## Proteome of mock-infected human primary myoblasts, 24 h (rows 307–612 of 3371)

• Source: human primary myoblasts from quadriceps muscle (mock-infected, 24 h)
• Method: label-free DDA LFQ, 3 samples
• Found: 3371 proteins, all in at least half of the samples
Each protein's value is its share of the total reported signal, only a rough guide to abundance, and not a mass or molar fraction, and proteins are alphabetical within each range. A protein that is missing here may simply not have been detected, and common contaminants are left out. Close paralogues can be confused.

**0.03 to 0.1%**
• AARS1, Alanine--tRNA ligase, cytoplasmic [P49588]
• ACTR1A, Alpha-centractin [P61163]
• ADH5, Alcohol dehydrogenase class-3 [P11766]
• AK1, Adenylate kinase isoenzyme 1 [P00568]
• ANXA4, Annexin A4 [P09525]
• AP2A1, AP-2 complex subunit alpha-1 [O95782]
• ARF1/ARF3, ADP-ribosylation factor 1 [P84077]
• ARPC1A, Actin-related protein 2/3 complex subunit 1A [Q92747]
• ARPC1B, Actin-related protein 2/3 complex subunit 1B [O15143]
• ARPC3, Actin-related protein 2/3 complex subunit 3 [O15145]
• ATIC, Bifunctional purine biosynthesis protein ATIC [P31939]
• ATP2A2, Sarcoplasmic/endoplasmic reticulum calcium ATPase 2 [P16615]
• ATP6V1A, V-type proton ATPase catalytic subunit A [P38606]
• BAG3, BAG family molecular chaperone regulator 3 [O95817]
• BCAP31, B-cell receptor-associated protein 31 [P51572]
• CAPZB, F-actin-capping protein subunit beta [P47756]
• CBR1, Carbonyl reductase [NADPH] 1 [P16152]
• CD44, CD44 antigen [P16070]
• CDC42, Cell division control protein 42 homolog [P60953]
• CDV3, Protein CDV3 homolog [Q9UKY7]
• CMPK1, UMP-CMP kinase [P30085]
• COMT, Catechol O-methyltransferase [P21964]
• CTNNA1, Catenin alpha-1 [P35221]
• CTPS1, CTP synthase 1 [P17812]
• CTSZ, Cathepsin Z [Q9UBR2]
• DARS1, Aspartate--tRNA ligase, cytoplasmic [P14868]
• DBNL, Drebrin-like protein [Q9UJU6]
• DCTN1, Dynactin subunit 1 [Q14203]
• DCTN2, Dynactin subunit 2 [Q13561]
• DDOST, Dolichyl-diphosphooligosaccharide--protein glycosyltransferase 48 kDa subunit [P39656]
• DDX1, ATP-dependent RNA helicase DDX1 [Q92499]
• DDX5, Probable ATP-dependent RNA helicase DDX5 [P17844]
• DHX9, ATP-dependent RNA helicase A [Q08211]
• DSTN, Destrin [P60981]
• DYSF, Dysferlin [O75923]
• EEA1, Early endosome antigen 1 [Q15075]
• EEF1B2, Elongation factor 1-beta [P24534]
• EHD1, EH domain-containing protein 1 [Q9H4M9]
• EIF2S3/EIF2S3B, Eukaryotic translation initiation factor 2 subunit 3 [P41091]
• EIF3B, Eukaryotic translation initiation factor 3 subunit B [P55884]
• EIF3C/EIF3CL, Eukaryotic translation initiation factor 3 subunit C [Q99613]
• EIF4H, Eukaryotic translation initiation factor 4H [Q15056]
• ENO2, Gamma-enolase [P09104]
• ESYT1, Extended synaptotagmin-1 [Q9BSJ8]
• FAM114A1, Protein NOXP20 [Q8IWE2]
• FASN, Fatty acid synthase [P49327]
• FKBP1A, Peptidyl-prolyl cis-trans isomerase FKBP1A [P62942]
• FKBP4, Peptidyl-prolyl cis-trans isomerase FKBP4 [Q02790]
• FKBP9, Peptidyl-prolyl cis-trans isomerase FKBP9 [O95302]
• GNAI2, Guanine nucleotide-binding protein G(i) subunit alpha-2 [P04899]
• GSTO1, Glutathione S-transferase omega-1 [P78417]
• H1-4, Histone H1.4 [P10412]
• HADHA, Trifunctional enzyme subunit alpha, mitochondrial [P40939]
• HADHB, Trifunctional enzyme subunit beta, mitochondrial [P55084]
• HK1, Hexokinase-1 [P19367]
• HMGB1/HMGB1P1, High mobility group protein B1 [P09429]
• HNRNPH1, Heterogeneous nuclear ribonucleoprotein H [P31943]
• HNRNPL, Heterogeneous nuclear ribonucleoprotein L [P14866]
• HSPA4, Heat shock 70 kDa protein 4 [P34932]
• IARS1, Isoleucine--tRNA ligase, cytoplasmic [P41252]
• IKBIP, Inhibitor of nuclear factor kappa-B kinase-interacting protein [Q70UQ0]
• ILF3, Interleukin enhancer-binding factor 3 [Q12906]
• IMMT, MICOS complex subunit MIC60 [Q16891]
• IMPDH2, Inosine-5'-monophosphate dehydrogenase 2 [P12268]
• KIF20B, Kinesin-like protein KIF20B [Q96Q89]
• LMNB2, Lamin-B2 [Q03252]
• LRP1, Prolow-density lipoprotein receptor-related protein 1 [Q07954]
• LRPAP1, Alpha-2-macroglobulin receptor-associated protein [P30533]
• MANF, Mesencephalic astrocyte-derived neurotrophic factor [P55145]
• MAPK1, Mitogen-activated protein kinase 1 [P28482]
• MARCKS, Myristoylated alanine-rich C-kinase substrate [P29966]
• MATR3, Matrin-3 [P43243]
• MDH1, Malate dehydrogenase, cytoplasmic [P40925]
• MPRIP, Myosin phosphatase Rho-interacting protein [Q6WCQ1]
• MTPN, Myotrophin [P58546]
• MYO1B, Unconventional myosin-Ib [O43795]
• MYOF, Myoferlin [Q9NZM1]
• NAP1L1, Nucleosome assembly protein 1-like 1 [P55209]
• NEXN, Nexilin [Q0ZGT2]
• NIBAN2, Protein Niban 2 [Q96TA1]
• NONO, Non-POU domain-containing octamer-binding protein [Q15233]
• NSFL1C, NSFL1 cofactor p47 [Q9UNZ2]
• NUCB1, Nucleobindin-1 [Q02818]
• PAFAH1B1, Platelet-activating factor acetylhydrolase IB subunit beta [P43034]
• PAFAH1B2, Platelet-activating factor acetylhydrolase IB subunit alpha2 [P68402]
• PALM2AKAP2, PALM2-AKAP2 fusion protein [Q9Y2D5]
• PCBP2, Poly(rC)-binding protein 2 [Q15366]
• PDLIM3, PDZ and LIM domain protein 3 [Q53GG5]
• PDLIM4, PDZ and LIM domain protein 4 [P50479]
• PFKP, ATP-dependent 6-phosphofructokinase, platelet type [Q01813]
• PGM1, Phosphoglucomutase-1 [P36871]
• PHGDH, D-3-phosphoglycerate dehydrogenase [O43175]
• PICALM, Phosphatidylinositol-binding clathrin assembly protein [Q13492]
• PNP, Purine nucleoside phosphorylase [P00491]
• POP1, Ribonucleases P/MRP protein subunit POP1 [Q99575]
• PPP1CA, Serine/threonine-protein phosphatase PP1-alpha catalytic subunit [P62136]
• PPP1R12A, Protein phosphatase 1 regulatory subunit 12A [O14974]
• PRDX2, Peroxiredoxin-2 [P32119]
• PRDX5, Peroxiredoxin-5, mitochondrial [P30044]
• PSMA1, Proteasome subunit alpha type-1 [P25786]
• PSMA7, Proteasome subunit alpha type-7 [O14818]
• PSMB5, Proteasome subunit beta type-5 [P28074]
• PSMC2, 26S proteasome regulatory subunit 7 [P35998]
• PSMC4, 26S proteasome regulatory subunit 6B [P43686]
• PSMC5, 26S proteasome regulatory subunit 8 [P62195]
• PSMD1, 26S proteasome non-ATPase regulatory subunit 1 [Q99460]
• PSMD11, 26S proteasome non-ATPase regulatory subunit 11 [O00231]
• PSMD3, 26S proteasome non-ATPase regulatory subunit 3 [O43242]
• PYGB, Glycogen phosphorylase, brain form [P11216]
• RAC1/RAC3, Ras-related C3 botulinum toxin substrate 1 [P63000]
• RAD23B, UV excision repair protein RAD23 homolog B [P54727]
• RAI14, Ankycorbin [Q9P0K7]
• RARS1, Arginine--tRNA ligase, cytoplasmic [P54136]
• RCN3, Reticulocalbin-3 [Q96D15]
• RDX, Radixin [P35241]
• RPL10A, Large ribosomal subunit protein uL1 [P62906]
• RPL13A, Large ribosomal subunit protein uL13 [P40429]
• RPL14, Large ribosomal subunit protein eL14 [P50914]
• RPL18A, Large ribosomal subunit protein eL20 [Q02543]
• RPL19, Large ribosomal subunit protein eL19 [P84098]
• RPL21, Large ribosomal subunit protein eL21 [P46778]
• RPL23, Large ribosomal subunit protein uL14 [P62829]
• RPL27, Large ribosomal subunit protein eL27 [P61353]
• RPL28, Large ribosomal subunit protein eL28 [P46779]
• RPL30, Large ribosomal subunit protein eL30 [P62888]
• RPL31, Large ribosomal subunit protein eL31 [P62899]
• RPL32, Large ribosomal subunit protein eL32 [P62910]
• RPL35A, Large ribosomal subunit protein eL33 [P18077]
• RPL37A, Large ribosomal subunit protein eL43 [P61513]
• RPLP1, Large ribosomal subunit protein P1 [P05386]
• RPS17, Small ribosomal subunit protein eS17 [P08708]
• RPS20, Small ribosomal subunit protein uS10 [P60866]
• RPS25, Small ribosomal subunit protein eS25 [P62851]
• RPS26/RPS26P11, Small ribosomal subunit protein eS26 [P62854]
• RPS27A/UBB/UBC, Ubiquitin-ribosomal protein eS31 fusion protein [P62979]
• RPS28, Small ribosomal subunit protein eS28 [P62857]
• RTCB, RNA-splicing ligase RtcB homolog [Q9Y3I0]
• S100A13, Protein S100-A13 [Q99584]
• S100A16, Protein S100-A16 [Q96FQ6]
• S100A4, Protein S100-A4 [P26447]
• SARS1, Serine--tRNA ligase, cytoplasmic [P49591]
• SEC22B, Vesicle-trafficking protein SEC22b [O75396]
• SERBP1, SERPINE1 mRNA-binding protein 1 [Q8NC51]
• SOD1, Superoxide dismutase [Cu-Zn] [P00441]
• SPARC, SPARC [P09486]
• ST13/ST13P5/ST13P4, Hsc70-interacting protein [P50502]
• TGFBI, Transforming growth factor-beta-induced protein ig-h3 [Q15582]
• THY1, Thy-1 membrane glycoprotein [P04216]
• TPD52L2, Tumor protein D54 [O43399]
• TUBA1A, Tubulin alpha-1A chain [Q71U36]
• TUBB3, Tubulin beta-3 chain [Q13509]
• TUFM, Elongation factor Tu, mitochondrial [P49411]
• UAP1, UDP-N-acetylhexosamine pyrophosphorylase [Q16222]
• USO1, General vesicular transport factor p115 [O60763]
• VPS35, Vacuolar protein sorting-associated protein 35 [Q96QK1]
• XRCC6, X-ray repair cross-complementing protein 6 [P12956]
• YARS1, Tyrosine--tRNA ligase, cytoplasmic [P54577]
• YWHAH, 14-3-3 protein eta [Q04917]

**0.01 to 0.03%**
• ACADVL, Very long-chain specific acyl-CoA dehydrogenase, mitochondrial [P49748]
• AHCY, Adenosylhomocysteinase [P23526]
• ALDH9A1, 4-trimethylaminobutyraldehyde dehydrogenase [P49189]
• ALDOC, Fructose-bisphosphate aldolase C [P09972]
• ANPEP, Aminopeptidase N [P15144]
• ANXA7, Annexin A7 [P20073]
• APMAP, Adipocyte plasma membrane-associated protein [Q9HDC9]
• ARF4, ADP-ribosylation factor 4 [P18085]
• ARHGAP1, Rho GTPase-activating protein 1 [Q07960]
• ATOX1, Copper transport protein ATOX1 [O00244]
• ATP1A1, Sodium/potassium-transporting ATPase subunit alpha-1 [P05023]
• ATP2B1, Plasma membrane calcium-transporting ATPase 1 [P20020]
• ATP6V1B2, V-type proton ATPase subunit B, brain isoform [P21281]
• BANF1, Barrier-to-autointegration factor [O75531]
• BASP1, Brain acid soluble protein 1 [P80723]
• BSG, Basigin [P35613]
• CAP2, Adenylyl cyclase-associated protein 2 [P40123]
• CAPN1, Calpain-1 catalytic subunit [P07384]
• CAPZA2, F-actin-capping protein subunit alpha-2 [P47755]
• CARS1, Cysteine--tRNA ligase, cytoplasmic [P49589]
• CAVIN3, Caveolae-associated protein 3 [Q969G5]
• CD59, CD59 glycoprotein [P13987]
• CDC37, Hsp90 co-chaperone Cdc37 [Q16543]
• CFL2, Cofilin-2 [Q9Y281]
• CLTA, Clathrin light chain A [P09496]
• COL12A1, Collagen alpha-1(XII) chain [Q99715]
• COPE, Coatomer subunit epsilon [O14579]
• CORO1B, Coronin-1B [Q9BR76]
• CRTAP, Cartilage-associated protein [O75718]
• CTNNB1, Catenin beta-1 [P35222]
• CYB5R1, NADH-cytochrome b5 reductase 1 [Q9UHQ9]
• DDAH2, Putative hydrolase DDAH2 [O95865]
• DDB1, DNA damage-binding protein 1 [Q16531]
• DDT/DDTL, D-dopachrome decarboxylase [P30046]
• DDX39B, Spliceosome RNA helicase DDX39B [Q13838]
• DNAJB11, DnaJ homolog subfamily B member 11 [Q9UBS4]
• DNAJB4, DnaJ homolog subfamily B member 4 [Q9UDY4]
• DNM2, Dynamin-2 [P50570]
• DPP3, Dipeptidyl peptidase 3 [Q9NY33]
• DYNC1I2, Cytoplasmic dynein 1 intermediate chain 2 [Q13409]
• EIF2S1, Eukaryotic translation initiation factor 2 subunit 1 [P05198]
• EIF2S2, Eukaryotic translation initiation factor 2 subunit 2 [P20042]
• EIF3L, Eukaryotic translation initiation factor 3 subunit L [Q9Y262]
• EIF4B, Eukaryotic translation initiation factor 4B [P23588]
• EIF5B, Eukaryotic translation initiation factor 5B [O60841]
• ENAH, Protein enabled homolog [Q8N8S7]
• ERP29, Endoplasmic reticulum resident protein 29 [P30040]
• ERP44, Endoplasmic reticulum resident protein 44 [Q9BS26]
• ESD, S-formylglutathione hydrolase [P10768]
• FERMT2, Fermitin family homolog 2 [Q96AC1]
• FHL2, Four and a half LIM domains protein 2 [Q14192]
• FLII, Protein flightless-1 homolog [Q13045]
• FUBP1, Far upstream element-binding protein 1 [Q96AE4]
• G3BP1, Ras GTPase-activating protein-binding protein 1 [Q13283]
• GCN1, Stalled ribosome sensor GCN1 [Q92616]
• GDI1, Rab GDP dissociation inhibitor alpha [P31150]
• GNG12, Guanine nucleotide-binding protein G(I)/G(S)/G(O) subunit gamma-12 [Q9UBI6]
• GOPC, Golgi-associated PDZ and coiled-coil motif-containing protein [Q9HD26]
• GOT1, Aspartate aminotransferase, cytoplasmic [P17174]
• GRHPR, Glyoxylate reductase/hydroxypyruvate reductase [Q9UBQ7]
• H1-5, Histone H1.5 [P16401]
• H2AC6/H2AC25/H2AC4, Histone H2A type 1-C [Q93077]
• HSD17B4, Peroxisomal multifunctional enzyme type 2 [P51659]
• HSPB7, Heat shock protein beta-7 [Q9UBY9]
• HSPE1, 10 kDa heat shock protein, mitochondrial [P61604]
• HUWE1, E3 ubiquitin-protein ligase HUWE1 [Q7Z6Z7]
• ILF2, Interleukin enhancer-binding factor 2 [Q12905]
• ITGA3, Integrin alpha-3 [P26006]
• LAMP1, Lysosome-associated membrane glycoprotein 1 [P11279]
• LARS1, Leucine--tRNA ligase, cytoplasmic [Q9P2J5]
• LMAN1, Protein ERGIC-53 [P49257]
• LMNB1, Lamin-B1 [P20700]
• MACROH2A1, Core histone macro-H2A.1 [O75367]
• MAP2K2, Dual specificity mitogen-activated protein kinase kinase 2 [P36507]
• MAPRE1, Microtubule-associated protein RP/EB family member 1 [Q15691]
• MRC2, C-type mannose receptor 2 [Q9UBG0]
• MYH10, Myosin-10 [P35580]
• MYL4, Myosin light chain 4 [P12829]
• NAGK, N-acetyl-D-glucosamine kinase [Q9UJ70]
• NANS, N-acetylneuraminate-9-phosphate synthase [Q9NR45]
• NAP1L4, Nucleosome assembly protein 1-like 4 [Q99733]
• NARS1, Asparagine--tRNA ligase, cytoplasmic [O43776]
• NSF, Vesicle-fusing ATPase [P46459]
• NUTF2, Nuclear transport factor 2 [P61970]
• PA2G4, Proliferation-associated protein 2G4 [Q9UQ80]
• PCMT1, Protein-L-isoaspartate(D-aspartate) O-methyltransferase [P22061]
• PDXK, Pyridoxal kinase [O00764]
• PFKL, ATP-dependent 6-phosphofructokinase, liver type [P17858]
• PGD, 6-phosphogluconate dehydrogenase, decarboxylating [P52209]
• PGM3, Phosphoacetylglucosamine mutase [O95394]
• PHB1, Prohibitin 1 [P35232]
• PHB2, Prohibitin-2 [Q99623]
• PLS3, Plastin-3 [P13797]
• PRDX3, Thioredoxin-dependent peroxide reductase, mitochondrial [P30048]
• PRKDC, DNA-dependent protein kinase catalytic subunit [P78527]
• PSAP, Prosaposin [P07602]
• PSMA2, Proteasome subunit alpha type-2 [P25787]
• PSMA3, Proteasome subunit alpha type-3 [P25788]
• PSMA4, Proteasome subunit alpha type-4 [P25789]
• PSMA5, Proteasome subunit alpha type-5 [P28066]
• PSMA6, Proteasome subunit alpha type-6 [P60900]
• PSMB1, Proteasome subunit beta type-1 [P20618]
• PSMB6, Proteasome subunit beta type-6 [P28072]
• PSMC1, 26S proteasome regulatory subunit 4 [P62191]
• PSMC3, 26S proteasome regulatory subunit 6A [P17980]
• PSMC6, 26S proteasome regulatory subunit 10B [P62333]
• PSMD12, 26S proteasome non-ATPase regulatory subunit 12 [O00232]
• PSMD13, 26S proteasome non-ATPase regulatory subunit 13 [Q9UNM6]
• PTMA, Prothymosin alpha [P06454]
• PYGL, Glycogen phosphorylase, liver form [P06737]
• QARS1, Glutamine--tRNA ligase [P47897]
• RAB2A, Ras-related protein Rab-2A [P61019]
• RAB6A, Ras-related protein Rab-6A [P20340]
• RAP1B/RAP1BL, Ras-related protein Rap-1b [P61224]
• RBMX, RNA-binding motif protein, X chromosome [P38159]
• RNPEP, Aminopeptidase B [Q9H4A4]
• RO60, RNA-binding protein RO60 [P10155]
• RPL22, Large ribosomal subunit protein eL22 [P35268]
• RPL27A, Large ribosomal subunit protein uL15 [P46776]
• RPL29, Large ribosomal subunit protein eL29 [P47914]
• RPL34, Large ribosomal subunit protein eL34 [P49207]
• RPL9, Large ribosomal subunit protein uL6 [P32969]
• RPS15A, Small ribosomal subunit protein uS8 [P62244]
• RPS21, Small ribosomal subunit protein eS21 [P63220]
• RPS5, Small ribosomal subunit protein uS7 [P46782]
• RTRAF, RNA transcription, translation and transport factor protein [Q9Y224]
• SBDS, Ribosome maturation protein SBDS [Q9Y3A5]
• SET/SETSIP, Protein SET [Q01105]
• SFN, 14-3-3 protein sigma [P31947]
• SH3GL1, Endophilin-A2 [Q99961]
• TARS1, Threonine--tRNA ligase 1, cytoplasmic [P26639]
• TBCA, Tubulin-specific chaperone A [O75347]
• TFG, Protein TFG [Q92734]
• TMED10, Transmembrane emp24 domain-containing protein 10 [P49755]
• TMOD3, Tropomodulin-3 [Q9NYL9]
• TRIM28, Transcription intermediary factor 1-beta [Q13263]
• TUBB2A, Tubulin beta-2A chain [Q13885]
• TUBB8, Tubulin beta-8 chain [Q3ZCM7]
• TWF1, Twinfilin-1 [Q12792]
• UACA, Uveal autoantigen with coiled-coil domains and ankyrin repeats [Q9BZF9]
• UBE2L3, Ubiquitin-conjugating enzyme E2 L3 [P68036]
• UBE2V1, Ubiquitin-conjugating enzyme E2 variant 1 [Q13404]
• UGGT1, UDP-glucose:glycoprotein glucosyltransferase 1 [Q9NYU2]
• UQCRC2, Cytochrome b-c1 complex subunit 2, mitochondrial [P22695]
• USP5, Ubiquitin carboxyl-terminal hydrolase 5 [P45974]
• VARS1, Valine--tRNA ligase [P26640]
• VASP, Vasodilator-stimulated phosphoprotein [P50552]
• VAT1, Synaptic vesicle membrane protein VAT-1 homolog [Q99536]